Osmotic stress (300 mM mannitol, 24 h) versus control in Arabidopsis thaliana Col-0 seedling roots

Col-0 seedlings grown vertically on half-strength MS agar were moved either to plates with 300 mM mannitol or to fresh control plates. Roots were harvested 24 hours after transfer. Mannitol acts as an osmoticum that mimics water deficit without adding toxic ions.

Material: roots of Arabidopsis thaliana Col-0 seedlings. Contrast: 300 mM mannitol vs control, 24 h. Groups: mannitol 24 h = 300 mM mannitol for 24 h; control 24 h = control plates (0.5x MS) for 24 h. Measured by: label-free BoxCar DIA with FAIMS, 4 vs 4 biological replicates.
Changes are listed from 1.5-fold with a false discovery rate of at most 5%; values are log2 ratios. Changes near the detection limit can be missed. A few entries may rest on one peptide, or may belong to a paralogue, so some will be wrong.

Of 7649 proteins tested, 42 were higher and 9 lower in “mannitol 24 h” than in “control 24 h”.

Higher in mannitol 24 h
symbol	name	log2_fold_change	replicates_agreeing	q
At3g17520	Late embryogenesis abundant protein (LEA) family protein	+2.7	4/4	0.04
EXLB1	Expansin-like B1	+2.6	4/4	0.006
ADH1	Alcohol dehydrogenase class-P	+2.0	4/4	0.0009
MGL	Methionine gamma-lyase	+1.7	4/4	0.01
ASN1	Asparagine synthetase [glutamine-hydrolyzing] 1	+1.7	4/4	0.03
At5g18470	Curculin-like (mannose-binding) lectin family protein	+1.6	4/4	0.03
RD29A	Low-temperature-induced 78 kDa protein	+1.5	4/4	0.0009
PMAT1	Phenolic glucoside malonyltransferase 1	+1.4	4/4	0.009
SUS3	Sucrose synthase 3	+1.4	4/4	0.03
P5CSA	Delta-1-pyrroline-5-carboxylate synthase A	+1.4	4/4	0.03
At1g67360	REF/SRPP-like protein At1g67360	+1.3	4/4	0.04
UGT89B1	Flavonol 3-O-glucosyltransferase UGT89B1	+1.3	4/4	0.03
At2g47250	Probable pre-mRNA-splicing factor ATP-dependent RNA helicase DEAH3	+1.2	4/4	0.05
FMOGS-OX4	Flavin-containing monooxygenase FMO GS-OX4	+1.2	4/4	0.03
At1g23130	Polyketide cyclase/dehydrase and lipid transport superfamily protein	+1.2	4/4	0.006
GSTF2	Glutathione S-transferase F2	+1.2	4/4	0.01
4CL1	4-coumarate--CoA ligase 1	+1.1	4/4	0.01
PAL4	Phenylalanine ammonia-lyase 4	+1.1	4/4	0.01
SUS1	Sucrose synthase 1	+1.1	4/4	0.003
AT4G22690	cytochrome P450%2C family 706%2C subfamily A%2C polypeptide 1	+1.1	4/4	0.05
PPDK	Pyruvate, phosphate dikinase 1, chloroplastic	+1.0	4/4	0.04
AT1G52330	Late embryogenesis abundant (LEA) hydroxyproline-rich glycoprotein family	+1.0	4/4	0.05
SCPL48	Serine carboxypeptidase-like 48	+1.0	4/4	0.01
CEN	Protein CENTRORADIALIS-like	+1.0	4/4	0.03
AT1G34350.1		+1.0	4/4	0.01
SYN4	Sister chromatid cohesion 1 protein 4	+0.9	4/4	0.03
CM2	Chorismate mutase 2	+0.9	4/4	0.03
FER1	Ferritin-1, chloroplastic	+0.9	4/4	0.03
At5g37990	Probable S-adenosylmethionine-dependent methyltransferase At5g37990	+0.9	4/4	0.04
At4g02360	transmembrane protein%2C putative (Protein of unknown function%2C DUF538)	+0.9	4/4	0.03
PAL1	Phenylalanine ammonia-lyase 1	+0.8	4/4	0.03
PAL2	Phenylalanine ammonia-lyase 2	+0.8	4/4	0.04
DIR7	Dirigent protein 7	+0.8	4/4	0.03
At1g30700	Berberine bridge enzyme-like 8	+0.8	4/4	0.03
RFS2	Probable galactinol--sucrose galactosyltransferase 2	+0.8	4/4	0.05
KTI4	Kunitz trypsin inhibitor 4	+0.8	4/4	0.008
ADT5	Arogenate dehydratase 5, chloroplastic	+0.8	4/4	0.04
AT4G01870	tolB protein-like protein	+0.8	4/4	0.05
LACS8	Long chain acyl-CoA synthetase 8	+0.7	4/4	0.03
SSL8	Protein STRICTOSIDINE SYNTHASE-LIKE 8	+0.7	4/4	0.03
LKR/SDH	Alpha-aminoadipic semialdehyde synthase	+0.6	4/4	0.03
At2g30880	Pleckstrin homology (PH) domain-containing protein	+0.6	4/4	0.04

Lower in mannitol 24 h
gene	name	log2_fold_change	replicates_agreeing	q
CLPP6	ATP-dependent Clp protease proteolytic subunit 6, chloroplastic	-1.7	4/4	0.001
CYB561B	Transmembrane ascorbate ferrireductase 2	-1.3	3/3	0.03
HSFA1B	Heat stress transcription factor A-1b	-1.3	4/4	0.04
PER42	Peroxidase 42	-1.3	4/4	0.04
At5g27670	Probable histone H2A.5	-1.1	4/4	0.05
THAS1	Thalianol synthase 1	-1.1	4/4	0.03
PAD2	Proteasome subunit alpha type-7-B	-1.0	4/4	0.01
CYP81F4	Cytochrome P450 81F4	-0.7	4/4	0.02
RPL12A	Large ribosomal subunit protein uL11z	-0.7	4/4	0.04

The increases include well-known dehydration and ABA-responsive proteins. These include RD29A, late embryogenesis abundant (LEA) family proteins, and P5CSA, the rate-limiting enzyme of proline synthesis. Sucrose synthases, ADH1, asparagine synthetase 1 and phenylpropanoid enzymes (PAL4, 4CL1) also rise, which suggests a shift in carbon and nitrogen metabolism and in secondary metabolism.